Title: A0A287BJW3, Uncharacterized protein in Sus scrofa

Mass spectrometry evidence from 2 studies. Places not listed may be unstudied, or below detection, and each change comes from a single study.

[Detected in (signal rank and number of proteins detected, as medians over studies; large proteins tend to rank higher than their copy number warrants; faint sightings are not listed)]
distal colon: rank 1300 of 3200 (1 study)
jejunum: rank 1400 of 3500 (1 study)
sperm: rank 1100 of 1800 (1 study)
ileum: rank 1900 of 3300 (1 study)
stomach pylorus: rank 2000 of 3000 (1 study)